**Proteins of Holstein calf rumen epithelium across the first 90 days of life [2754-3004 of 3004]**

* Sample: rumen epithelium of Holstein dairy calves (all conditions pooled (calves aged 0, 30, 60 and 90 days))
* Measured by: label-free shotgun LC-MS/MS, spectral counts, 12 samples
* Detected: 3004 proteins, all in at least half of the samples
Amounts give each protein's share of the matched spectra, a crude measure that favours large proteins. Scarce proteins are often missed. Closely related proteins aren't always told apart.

Protein argonaute-1 (AGO1) [A0AAA9T6L5]: 31 ppm, seen in 6 of 12; COX assembly mitochondrial protein homolog (CMC1) [Q3SZM6]: 31 ppm, seen in 6 of 12; Choline/ethanolaminephosphotransferase 1 (CEPT1) [F1N1V2]: 31 ppm, seen in 8 of 12; Serine/threonine-protein kinase VRK1 (VRK1) [Q32PI1]: 31 ppm, seen in 8 of 12; Glyoxylate reductase/hydroxypyruvate reductase (GRHPR) [F1MB84]: 31 ppm, seen in 7 of 12; Small ribosomal subunit protein mS26 (MRPS26) [Q3SZ86]: 31 ppm, seen in 7 of 12; NADH dehydrogenase [ubiquinone] flavoprotein 3, mitochondrial (NDUFV3) [P25712]: 31 ppm, seen in 8 of 12; G protein subunit beta 4 (GNB4) [A5PKD6]: 31 ppm, seen in 7 of 12; Structural maintenance of chromosomes protein (SMC4) [E1BMZ9]: 31 ppm, seen in 7 of 12; U2 snRNP-associated SURP motif-containing protein (U2SURP) [A0AAA9SW45]: 31 ppm, seen in 8 of 12; NBAS subunit of NRZ tethering complex (NBAS) [A0A3Q1MF39]: 31 ppm, seen in 8 of 12; Mitochondrial import inner membrane translocase subunit Tim21 (TIMM21) [Q3SZV6]: 31 ppm, seen in 8 of 12; THO complex subunit 2 (THOC2) [F1N153]: 31 ppm, seen in 8 of 12; Argininosuccinate synthase (ASS1) [P14568]: 31 ppm, seen in 7 of 12; Tether containing UBX domain for GLUT4 (ASPSCR1) [A5PK76]: 31 ppm, seen in 7 of 12; Uveal autoantigen with coiled-coil domains and ankyrin repeats protein (UACA) [Q8HYY4]: 31 ppm, seen in 8 of 12; Adapter SH3BGRL (SH3BGRL) [Q58DU7]: 31 ppm, seen in 7 of 12; Lysophospholipid acyltransferase 5 (LPCAT3) [Q3SZL3]: 31 ppm, seen in 7 of 12; RNA-binding protein 25 (RBM25) [E1BHM5]: 31 ppm, seen in 6 of 12; Jupiter microtubule associated homolog 2 (JPT2) [A0AAA9SSJ4]: 31 ppm, seen in 7 of 12; Transmembrane 9 superfamily member 1 (TM9SF1) [A4IFE9]: 31 ppm, seen in 8 of 12; Cyclin-dependent kinase 9 (CDK9) [Q5EAB2]: 31 ppm, seen in 8 of 12; NADH dehydrogenase [ubiquinone] 1 beta subcomplex subunit 6 (NDUFB6) [Q02367]: 31 ppm, seen in 8 of 12; VPS26, retromer complex component B (VPS26B) [A0AAA9S6K1]: 31 ppm, seen in 8 of 12; Plasma membrane calcium-transporting ATPase 4 (ATP2B4) [D3K0R6]: 31 ppm, seen in 6 of 12; E2 ubiquitin-conjugating enzyme (UBE2R2) [A0A3Q1MLB6]: 31 ppm, seen in 8 of 12; Leiomodin-3 (LMOD3) [A6QP99]: 31 ppm, seen in 7 of 12; Hepatoma-derived growth factor-related protein 2 (HDGFL2) [F1MT65]: 31 ppm, seen in 7 of 12; CUB domain containing protein 1 (CDCP1) [G3N093]: 31 ppm, seen in 7 of 12.
Leydig cell tumor 10 kDa protein homolog (Q148I0): 31 ppm, seen in 7 of 12; KN motif and ankyrin repeat domain-containing protein 2 (KANK2) [Q1LZH7]: 31 ppm, seen in 6 of 12; Kallikrein related peptidase 10 (KLK10) [F6PXZ2]: 31 ppm, seen in 6 of 12; Centrin-2 (CETN2) [Q2TBN3]: 31 ppm, seen in 7 of 12; Acyl-coenzyme A thioesterase 9, mitochondrial (ACOT9) [Q3SWX2]: 31 ppm, seen in 7 of 12; Protein LSM12 (LSM12) [Q0VCF9]: 31 ppm, seen in 7 of 12; Lysine-specific demethylase (KDM3B) [E1BE97]: 31 ppm, seen in 8 of 12; Alpha-N-acetylglucosaminidase (NAGLU) [G3MXZ7]: 31 ppm, seen in 7 of 12; Brefeldin A-inhibited guanine nucleotide-exchange protein 1 (ARFGEF1) [O46382]: 31 ppm, seen in 8 of 12; Band 4.1-like protein 5 (EPB41L5) [Q58CU2]: 31 ppm, seen in 8 of 12; Notchless protein homolog 1 (NLE1) [Q58D20]: 31 ppm, seen in 8 of 12; Large ribosomal subunit protein P2 (A1XEE1): 31 ppm, seen in 8 of 12; Long-chain-fatty-acid--CoA ligase (ACSL1) [A0AAA9TPD6]: 30 ppm, seen in 8 of 12; Exocyst complex component 5 (EXOC5) [F1MC71]: 30 ppm, seen in 8 of 12; Pseudouridine 5'-phosphatase (PUDP) [A0AAA9TKF0]: 30 ppm, seen in 7 of 12; SZT2 subunit of KICSTOR complex (SZT2) [F1N2Q8]: 30 ppm, seen in 8 of 12; tRNA (guanine(6)-N(2))-methyltransferase THUMP3 (THUMPD3) [Q2T9W2]: 30 ppm, seen in 8 of 12; Nuclear factor 1 (NFIX) [A0A3Q1MIF8]: 30 ppm, seen in 6 of 12; COMM domain-containing protein 3 (COMMD3) [Q3SZ76]: 30 ppm, seen in 8 of 12; NudC domain-containing protein 2 (NUDCD2) [Q32KU8]: 30 ppm, seen in 8 of 12; Rab11 family-interacting protein 5 (RAB11FIP5) [E1BNE5]: 30 ppm, seen in 7 of 12; Probable ATP-dependent RNA helicase DDX23 (DDX23) [F6R6W2]: 30 ppm, seen in 7 of 12; Collectin-12 (COLEC12) [A6QP79]: 30 ppm, seen in 7 of 12; Na(+)/H(+) exchange regulatory cofactor NHE-RF (NHERF2) [G3N1L5]: 30 ppm, seen in 6 of 12; Exportin-T (XPOT) [E1B8Q8]: 30 ppm, seen in 7 of 12; BH3-interacting domain death agonist (BID) [F6QP63]: 30 ppm, seen in 7 of 12; Keratin, type II cytoskeletal 75 (KRT75) [Q08D91]: 30 ppm, seen in 6 of 12; ATP-dependent DNA/RNA helicase DHX36 (DHX36) [Q05B79]: 30 ppm, seen in 8 of 12; WD repeat domain phosphoinositide-interacting protein 2 (WIPI2) [A0AAA9T7B5]: 30 ppm, seen in 8 of 12.
PTP4A2 protein (PTP4A2) [A6QL75]: 30 ppm, seen in 8 of 12; Cancer-related nucleoside-triphosphatase homolog (NTPCR) [Q1LZ78]: 30 ppm, seen in 8 of 12; sphinganine-1-phosphate aldolase (SGPL1) [A0A3Q1LM94]: 30 ppm, seen in 6 of 12; ADP-ribose glycohydrolase MACROD1 (MACROD1) [Q2KHU5]: 30 ppm, seen in 7 of 12; Dual specificity mitogen-activated protein kinase kinase 4 (MAP2K4) [A0AAA9T950]: 30 ppm, seen in 6 of 12; Collagen type IV alpha 5 chain (COL4A5) [A0A3Q1M0M2]: 30 ppm, seen in 6 of 12; Ganglioside GM2 activator (GM2A) [E1BI28]: 30 ppm, seen in 7 of 12; Acid sphingomyelinase-like phosphodiesterase (SMPDL3B) [A6QQN6]: 30 ppm, seen in 7 of 12; Protein scribble homolog (SCRIB) [A0A3Q1LUY1]: 27 ppm, seen in 7 of 12; Golgi-resident adenosine 3',5'-bisphosphate 3'-phosphatase (BPNT2) [Q2KJ53]: 27 ppm, seen in 7 of 12; Large ribosomal subunit protein uL2m (MRPL2) [Q2TA12]: 27 ppm, seen in 6 of 12; Signal peptidase complex catalytic subunit SEC11 (SEC11C) [A0AAA9T6A1]: 27 ppm, seen in 7 of 12; RNA polymerase II subunit A C-terminal domain phosphatase SSU72 (SSU72) [Q17QI2]: 27 ppm, seen in 6 of 12; Endoplasmic reticulum membrane protein complex subunit 7 (EMC7) [A5PJA8]: 27 ppm, seen in 7 of 12; Protein HP-25 homolog 1 (Q2KIX7): 27 ppm, seen in 7 of 12; Large ribosomal subunit protein mL43 (MRPL43) [Q95KE5]: 27 ppm, seen in 7 of 12; apyrase (ENTPD2) [G3MZH7]: 27 ppm, seen in 6 of 12; Ribosome-recycling factor, mitochondrial (MRRF) [Q0VCQ4]: 26 ppm, seen in 7 of 12; Glutathione hydrolase (GGT1) [G3N2D8]: 26 ppm, seen in 7 of 12; Eukaryotic translation initiation factor 4E binding protein 2 (EIF4EBP2) [A0ABI0P1J4]: 26 ppm, seen in 7 of 12; Large ribosomal subunit protein mL40 (MRPL40) [A0AAA9SEM5]: 26 ppm, seen in 7 of 12; Large ribosomal subunit protein uL16m (MRPL16) [Q3T0J3]: 26 ppm, seen in 7 of 12; Large ribosomal subunit protein mL50 (MRPL50) [Q2KI49]: 26 ppm, seen in 7 of 12; BTrappin-2 protein (bTrappin-2) [O46625]: 26 ppm, seen in 6 of 12; Large ribosomal subunit protein mL55 (MRPL55) [P0C2B8]: 26 ppm, seen in 7 of 12; Acylphosphatase-1 (ACYP1) [P41500]: 26 ppm, seen in 7 of 12; ADP ribosylation factor like GTPase 6 interacting protein 1 (ARL6IP1) [A0AAA9T4I3]: 26 ppm, seen in 7 of 12; Flap endonuclease 1 (FEN1) [Q58DH8]: 26 ppm, seen in 6 of 12; Vacuolar-sorting protein SNF8 (SNF8) [A0A3Q1MMK5]: 26 ppm, seen in 7 of 12.
Small ribosomal subunit protein bS1m (MRPS28) [P82928]: 26 ppm, seen in 6 of 12; Ethylmalonyl-CoA decarboxylase (ECHDC1) [Q2HJD5]: 26 ppm, seen in 6 of 12; Ig-like domain-containing protein (A0AAA9SP68): 26 ppm, seen in 6 of 12; Ribosomal protein eL22-like (RPL22L1) [A4FUH0]: 26 ppm, seen in 7 of 12; Mitochondrial inner membrane m-AAA protease component paraplegin (SPG7) [A0AAA9SJL3]: 26 ppm, seen in 7 of 12; Paralemmin-1 (PALM) [F1N3Q4]: 26 ppm, seen in 6 of 12; Myeloid differentiation primary response protein MyD88 (MYD88) [Q599T9]: 26 ppm, seen in 7 of 12; Apolipoprotein E (APOE) [Q03247]: 26 ppm, seen in 7 of 12; Target of myb1 like 1 membrane trafficking protein (TOM1L1) [F1MY58]: 26 ppm, seen in 7 of 12; procollagen-proline 3-dioxygenase (P3H3) [A0AAA9T1J2]: 26 ppm, seen in 7 of 12; Ribosomal oxygenase 1 (RIOX1) [A5PK74]: 26 ppm, seen in 6 of 12; Large ribosomal subunit protein bL33m (MRPL33) [Q3SZ47]: 26 ppm, seen in 6 of 12; SPRY domain-containing protein 4 (SPRYD4) [A0AAA9TJJ2]: 26 ppm, seen in 6 of 12; Dynactin subunit 6 (DCTN6) [Q148G7]: 26 ppm, seen in 7 of 12; Proteasomal ATPase-associated factor 1 (PAAF1) [Q148I1]: 26 ppm, seen in 7 of 12; Ephrin type-A receptor 6 (EPHA6) [F1MQH2]: 26 ppm, seen in 7 of 12; NEDD8-activating enzyme E1 catalytic subunit (UBA3) [A0A3Q1M200]: 26 ppm, seen in 6 of 12; Retinoic acid receptor RXR (RXRA) [A0AAA9T9C1]: 26 ppm, seen in 7 of 12; Pinin (PNN) [P79122]: 26 ppm, seen in 7 of 12; ADP/ATP translocase 1 (SLC25A4) [P02722]: 26 ppm, seen in 7 of 12; Metastasis associated 1 (MTA1) [A0AAA9T4K1]: 26 ppm, seen in 7 of 12; Phosphatidylserine lipase ABHD16A (ABHD16A) [Q1JPD2]: 26 ppm, seen in 6 of 12; p125 (XPC) [E1BDJ1]: 26 ppm, seen in 6 of 12; Beta-catenin-interacting protein 1 (CTNNBIP1) [Q5E9N2]: 26 ppm, seen in 6 of 12; DnaJ heat shock protein family (Hsp40) member C13 (DNAJC13) [A0AAA9SZH0]: 26 ppm, seen in 7 of 12; 17S U2 SnRNP complex component HTATSF1 (HTATSF1) [A0A3Q1ML81]: 26 ppm, seen in 7 of 12; cyclin-dependent kinase (CDK6) [A0A3Q1MFJ6]: 26 ppm, seen in 7 of 12; Phosphatidylinositol 5-phosphate 4-kinase type-2 gamma (PIP4K2C) [Q0P5F7]: 26 ppm, seen in 7 of 12; Rab3 GTPase-activating protein catalytic subunit (RAB3GAP1) [A0A3Q1MFP2]: 26 ppm, seen in 7 of 12.
Sorting nexin-27 (SNX27) [A5PKA5]: 26 ppm, seen in 7 of 12; Small ribosomal subunit protein uS15m (MRPS15) [P82913]: 26 ppm, seen in 7 of 12; Golgi brefeldin A resistant guanine nucleotide exchange factor 1 (GBF1) [A0ABI0NXB0]: 26 ppm, seen in 7 of 12; Heat shock protein family A (Hsp70) member 12B (HSPA12B) [A0A3Q1MFK9]: 26 ppm, seen in 6 of 12; Double-stranded RNA-specific adenosine deaminase (ADAR) [A0AAA9S255]: 26 ppm, seen in 7 of 12; Dedicator of cytokinesis 1 (DOCK1) [F1MIX6]: 25 ppm, seen in 6 of 12; small monomeric GTPase (A0AAA9SGM6): 25 ppm, seen in 6 of 12; Ubiquitin-conjugating enzyme E2 variant 1 (UBE2V1) [Q3SZ52]: 25 ppm, seen in 6 of 12; 4a-hydroxytetrahydrobiopterin dehydratase (TXNDC15) [A0AAA9TYR8]: 25 ppm, seen in 6 of 12; Shootin-1 (SHTN1) [A0A3Q1MCX8]: 25 ppm, seen in 7 of 12; Jupiter microtubule associated homolog 1 (JPT1) [Q3T0T5]: 25 ppm, seen in 7 of 12; PTPRF interacting protein alpha 1 (PPFIA1) [F1MD37]: 25 ppm, seen in 7 of 12; FYVE and coiled-coil domain autophagy adaptor 1 (FYCO1) [A0AAA9SH98]: 25 ppm, seen in 7 of 12; Synaptogyrin-2 (SYNGR2) [A7E3W5]: 25 ppm, seen in 7 of 12; Family with sequence similarity 50 member A (FAM50A) [E1BDX9]: 25 ppm, seen in 7 of 12; LAS1 like ribosome biosis factor (LAS1L) [A0AAA9SQQ3]: 25 ppm, seen in 6 of 12; Adaptin ear-binding coat-associated protein 1 (NECAP1) [Q3T093]: 25 ppm, seen in 7 of 12; CCAAT/enhancer-binding protein zeta (CEBPZ) [F1MHM7]: 25 ppm, seen in 7 of 12; Serine/threonine-protein phosphatase 2A 56 kDa regulatory subunit epsilon isoform (PPP2R5E) [A4FV68]: 25 ppm, seen in 6 of 12; Pumilio homolog 1 (PUM1) [E1BE82]: 25 ppm, seen in 7 of 12; Poly [ADP-ribose] polymerase (PARP3) [A0ABI0NT85]: 25 ppm, seen in 7 of 12; UDP-N-acetylhexosamine pyrophosphorylase (UAP1) [Q2KIC1]: 25 ppm, seen in 7 of 12; DLG associated protein 4 (DLGAP4) [A0A3Q1NE17]: 25 ppm, seen in 6 of 12; Nuclear pore complex protein Nup153 (NUP153) [A0A3Q1MAS6]: 25 ppm, seen in 6 of 12; Transmembrane protein 87A (TMEM87A) [A0AAA9TJA9]: 25 ppm, seen in 6 of 12; SNW domain-containing protein 1 (SNW1) [Q1JQE0]: 25 ppm, seen in 6 of 12; THO complex subunit 7 homolog (THOC7) [Q3SZ60]: 25 ppm, seen in 7 of 12; DnaJ homolog subfamily C member 5 (DNAJC5) [Q29455]: 25 ppm, seen in 7 of 12; DnaJ homolog subfamily C member 9 (DNAJC9) [A0A3Q1NAY5]: 25 ppm, seen in 7 of 12.
5'-3' exoribonuclease (XRN2) [F1MKX7]: 25 ppm, seen in 7 of 12; Arginine and glutamate-rich protein 1 (ARGLU1) [Q2TA42]: 25 ppm, seen in 6 of 12; 1-phosphatidylinositol 4,5-bisphosphate phosphodiesterase gamma-1 (PLCG1) [P08487]: 25 ppm, seen in 6 of 12; Pre-mRNA processing factor 40 homolog A (PRPF40A) [G3MXT3]: 25 ppm, seen in 6 of 12; GTP-binding protein 1 (GTPBP1) [Q58DC5]: 24 ppm, seen in 6 of 12; X-ray repair cross-complementing protein 6 (XRCC6) [F1MMD5]: 24 ppm, seen in 6 of 12; Small ribosomal subunit protein mS31 (MRPS31) [P82925]: 22 ppm, seen in 6 of 12; V-type proton ATPase subunit C 1 (ATP6V1C1) [P21282]: 21 ppm, seen in 6 of 12; Small ribosomal subunit protein bS18m (MRPS18C) [P82917]: 21 ppm, seen in 6 of 12; DQA protein (DQA) [Q95109]: 21 ppm, seen in 6 of 12; Protein MAL2 (MAL2) [A2VE13]: 21 ppm, seen in 6 of 12; Heat shock protein beta-8 (HSPB8) [Q5EAC9]: 21 ppm, seen in 6 of 12; Galectin-3-binding protein (LGALS3BP) [A7E3W2]: 21 ppm, seen in 6 of 12; Stromal membrane-associated protein 2 (SMAP2) [Q5EA00]: 21 ppm, seen in 6 of 12; Large ribosomal subunit protein mL42 (MRPL42) [P82927]: 21 ppm, seen in 6 of 12; Spliceosome-associated protein CWC15 homolog (CWC15) [Q2KJD3]: 21 ppm, seen in 6 of 12; Cullin-1 (CUL1) [A0A3Q1M2H6]: 21 ppm, seen in 6 of 12; NFU1 iron-sulfur cluster scaffold homolog, mitochondrial (NFU1) [Q2KJF3]: 21 ppm, seen in 6 of 12; Syndecan-2 (SDC2) [Q58DD4]: 21 ppm, seen in 6 of 12; Mitochondrial fission factor (C2H2orf33) [A5PK60]: 21 ppm, seen in 6 of 12; Golgi SNAP receptor complex member 2 (GOSR2) [F1N652]: 21 ppm, seen in 6 of 12; ATP synthase F(0) complex subunit 8 (MT-ATP8) [P03929]: 21 ppm, seen in 6 of 12; Cytochrome c oxidase assembly factor 5 (COA5) [Q3ZCK8]: 21 ppm, seen in 6 of 12; Isochorismatase domain-containing protein 2 (ISOC2) [Q32KX0]: 21 ppm, seen in 6 of 12; UDP-N-acetylglucosamine--dolichyl-phosphate N-acetylglucosaminephosphotransferase (DPAGT1) [Q5EA65]: 21 ppm, seen in 6 of 12; Protein Dr1 (DR1) [Q2KJ19]: 21 ppm, seen in 6 of 12; Choline transporter-like protein 2 (SLC44A2) [A5D7H3]: 21 ppm, seen in 6 of 12; Prostaglandin F synthase-like1 protein (PGFSL1) [Q8HZ63]: 21 ppm, seen in 6 of 12; Nuclear receptor corepressor 1 (NCOR1) [A0AAA9RZH3]: 21 ppm, seen in 6 of 12.
Sorbin and SH3 domain containing 1 (SORBS1) [A0A3Q1LRD5]: 21 ppm, seen in 6 of 12; Leucine-rich repeat-containing protein 57 (LRRC57) [A0AAF6DM03]: 21 ppm, seen in 6 of 12; Ly6/PLAUR domain-containing protein 5 (LYPD5) [A6QP04]: 21 ppm, seen in 6 of 12; Ig-like domain-containing protein (LOC104968484) [G3N188]: 21 ppm, seen in 6 of 12; Long-chain specific acyl-CoA dehydrogenase, mitochondrial (ACADL) [A0AAA9U0U6]: 21 ppm, seen in 6 of 12; KLF transcription factor 5 (KLF5) [A4IFB2]: 21 ppm, seen in 6 of 12; Metal transporter (CNNM4) [F1MK24]: 21 ppm, seen in 6 of 12; DNA-directed RNA polymerase II subunit RPB3 (POLR2C) [Q3T0Q3]: 21 ppm, seen in 6 of 12; Collagen alpha-1(XXI) chain (COL21A1) [E1BHG5]: 21 ppm, seen in 6 of 12; tryptase (PRSS8) [A0AAA9TPD0]: 21 ppm, seen in 6 of 12; GPI-anchor transamidase component PIGS (PIGS) [Q3SZL5]: 21 ppm, seen in 6 of 12; N-alpha-acetyltransferase 20 (NAA20) [E1B843]: 21 ppm, seen in 6 of 12; Reticulophagy regulator family member 3 (RETREG3) [E1BBW7]: 21 ppm, seen in 6 of 12; Synaptopodin (SYNPO) [E1BA93]: 21 ppm, seen in 6 of 12; NudC domain-containing protein 1 (NUDCD1) [A0A3Q1N2D0]: 21 ppm, seen in 6 of 12; Cold-inducible RNA-binding protein (CIRBP) [A0AAA9RVN6]: 21 ppm, seen in 6 of 12; Vacuolar protein sorting-associated protein 33A (VPS33A) [A0A3Q1MEL9]: 21 ppm, seen in 6 of 12; Splicing factor 45 (RBM17) [A7MB77]: 21 ppm, seen in 6 of 12; Histamine N-methyltransferase (HNMT) [Q58DV7]: 21 ppm, seen in 6 of 12; RAS related 2 (RRAS2) [A5PKL2]: 21 ppm, seen in 6 of 12; Tripartite motif containing 5 (TRIM5) [A0A3Q1LM24]: 21 ppm, seen in 6 of 12; Ubiquitin-conjugating enzyme E2 G2 (UBE2G2) [Q17QG5]: 21 ppm, seen in 6 of 12; DDB1- and CUL4-associated factor 7 (DCAF7) [Q32L87]: 21 ppm, seen in 6 of 12; Ras-related protein Rab-7b (RAB7B) [Q08DE8]: 21 ppm, seen in 6 of 12; Interactor of little elongation complex ELL subunit 1 (ICE1) [A0AAA9SPJ5]: 21 ppm, seen in 6 of 12; Nudix hydrolase 9 (NUDT9) [F6RY34]: 21 ppm, seen in 6 of 12; EGF-containing fibulin-like extracellular matrix protein 2 (EFEMP2) [A0A3Q1MN12]: 20 ppm, seen in 6 of 12; Proline dehydrogenase 1, mitochondrial (PRODH) [Q148G5]: 20 ppm, seen in 6 of 12; CDC42 effector protein 4 (CDC42EP4) [A0A3Q1LHS7]: 20 ppm, seen in 6 of 12.
DNA-directed RNA polymerase II subunit RPB9 (POLR2I) [Q32P73]: 20 ppm, seen in 6 of 12; Protein PML (PML) [A0A3Q1M8R6]: 20 ppm, seen in 6 of 12; Chronophin (PDXP) [Q3ZBF9]: 20 ppm, seen in 6 of 12; Cysteine desulfurase (NFS1) [A5PKG4]: 20 ppm, seen in 6 of 12; Thymosin beta (A0A3Q1LTD7): 20 ppm, seen in 6 of 12; MHC class I antigen (A0A7S6NJ34): 20 ppm, seen in 6 of 12; Golgin B1 (GOLGB1) [A0AAA9SMB5]: 20 ppm, seen in 6 of 12; DnaJ homolog subfamily C member 10 (DNAJC10) [F1N151]: 20 ppm, seen in 6 of 12; Dehydrogenase/reductase SDR family member 13 (DHRS13) [Q17QU7]: 20 ppm, seen in 6 of 12; Ubiquinol-cytochrome c reductase complex assembly factor 2 (UQCC2) [Q3SZ13]: 20 ppm, seen in 6 of 12; DNA polymerase epsilon subunit 3 (POLE3) [Q3SZN5]: 20 ppm, seen in 6 of 12; Neural cell adhesion molecule 1 (NCAM1) [P31836]: 20 ppm, seen in 6 of 12; Protein deacetylase HDAC6 (HDAC6) [A0A3Q1MFK1]: 20 ppm, seen in 6 of 12; p53 apoptosis effector related to PMP-22 (PERP) [Q3T0F1]: 20 ppm, seen in 6 of 12; Bax inhibitor 1 (TMBIM6) [Q0V882]: 20 ppm, seen in 6 of 12; MOB kinase activator 2 (MOB2) [F1N180]: 20 ppm, seen in 6 of 12; Heteroous nuclear ribonucleoprotein L like (HNRNPLL) [F1N7G0]: 20 ppm, seen in 6 of 12; CD63 antigen (CD63) [Q9XSK2]: 20 ppm, seen in 6 of 12; Paired amphipathic helix protein Sin3a (SIN3A) [F1MTR3]: 20 ppm, seen in 6 of 12; Dynamin-binding protein (DNMBP) [A0AAA9TUG8]: 20 ppm, seen in 6 of 12; Signal transducing adaptor molecule 2 (STAM2) [G3N315]: 20 ppm, seen in 6 of 12; 55 kDa erythrocyte membrane protein (MPP1) [Q17QN6]: 20 ppm, seen in 6 of 12; Dysferlin (DYSF) [A6QQP7]: 20 ppm, seen in 6 of 12; Kinesin light chain (KLC1) [A0AAA9SC40]: 20 ppm, seen in 6 of 12; Tripartite motif containing 16 (TRIM16) [A0AAA9SRA4]: 20 ppm, seen in 6 of 12; Cytochrome c oxidase assembly factor 7 (COA7) [A0AAA9TD90]: 20 ppm, seen in 6 of 12; Family with sequence similarity 151 member B (FAM151B) [A0A3Q1N8K4]: 20 ppm, seen in 6 of 12; Musashi RNA binding protein 2 (MSI2) [F1MSL5]: 20 ppm, seen in 6 of 12; Cysteine--tRNA ligase, mitochondrial (CARS2) [Q2KIF8]: 20 ppm, seen in 6 of 12.
SCY1-like protein 2 (SCYL2) [A6QLN8]: 20 ppm, seen in 6 of 12; F-box only protein 3 (FBXO3) [A6H7H7]: 20 ppm, seen in 6 of 12; Pre-mRNA-splicing factor SPF27 (BCAS2) [Q5E9D4]: 20 ppm, seen in 6 of 12; Mitochondrial import inner membrane translocase subunit Tim10 (TIMM10) [Q2NKR1]: 20 ppm, seen in 6 of 12; Core-binding factor subunit beta (CBFB) [E1B9S8]: 20 ppm, seen in 6 of 12; Integrin beta-5 (ITGB5) [P80747]: 20 ppm, seen in 6 of 12; Pseudouridylate synthase 7 homolog (PUS7) [Q08DI8]: 20 ppm, seen in 6 of 12; Serine/threonine-protein kinase TAO3 (TAOK3) [E1BHE1]: 20 ppm, seen in 6 of 12; CB1 cannabinoid receptor-interacting protein 1 (CNRIP1) [Q17QM9]: 20 ppm, seen in 6 of 12; UPF0696 protein C11orf68 homolog (A4IFA8): 20 ppm, seen in 6 of 12; Ubiquitin carboxyl-terminal hydrolase isozyme L1 (UCHL1) [P23356]: 20 ppm, seen in 6 of 12; Ribosomal RNA processing 12 homolog (RRP12) [A0A3Q1M070]: 20 ppm, seen in 6 of 12; Ubiquitin carboxyl-terminal hydrolase MINDY-1 (MINDY1) [Q2KJ22]: 20 ppm, seen in 6 of 12; Golgi SNAP receptor complex member 1 (GOSR1) [Q2TBU3]: 20 ppm, seen in 6 of 12; CCR4-NOT transcription complex subunit 9 (CNOT9) [A7MB47]: 20 ppm, seen in 6 of 12; Protein XRP2 (RP2) [A7Z024]: 20 ppm, seen in 6 of 12; Tyrosine-protein phosphatase non-receptor type (PTPN2) [A0AAA9TAZ9]: 20 ppm, seen in 6 of 12; Profilin-2 (PFN2) [Q09430]: 20 ppm, seen in 6 of 12; Proline rich coiled-coil 2A (PRRC2A) [E1BAF6]: 19 ppm, seen in 6 of 12.